Title: SCD domain-containing protein (NCU01247) in Neurospora crassa [Q7RVT5]

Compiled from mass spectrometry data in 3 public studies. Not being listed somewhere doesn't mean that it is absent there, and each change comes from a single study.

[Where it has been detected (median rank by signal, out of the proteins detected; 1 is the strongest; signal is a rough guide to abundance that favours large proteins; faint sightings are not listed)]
- mycelium	rank 800 of 3600 (1 study)
- conidia	rank 1300 of 3600 (1 study)
- cultured cells	rank 1600 of 3200 (2 studies, 1100 to 2000)